== Caenorhabditis elegans C14B9.8 Probable phosphorylase b kinase regulatory subunit alpha ==

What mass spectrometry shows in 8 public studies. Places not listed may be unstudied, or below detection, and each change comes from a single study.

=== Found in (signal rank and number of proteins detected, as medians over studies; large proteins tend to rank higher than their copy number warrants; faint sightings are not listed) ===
- whole animal; rank 1800 of 6000 (1 study)
- young adult; rank 3000 of 5200 (2 studies, 2600 to 3300)
- whole body; rank 3200 of 5100 (3 studies, 2100 to 3600)

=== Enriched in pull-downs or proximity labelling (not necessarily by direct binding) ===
- GS::RPM-1 (wild-type or ligase-dead) pull-down vs GS::GFP pull-down [mixed-stage Caenorhabditis elegans whole-animal lysates, GS-tag affinity purifications]: 7.9x (n=6)
- UNC-45-miniTurbo proximity labelling vs UNC-45-FLAG negative control [streptavidin pull-downs from young adult Caenorhabditis elegans with transgenes expressed in body wall muscle]: quantified only in UNC-45 miniTurbo (n=5)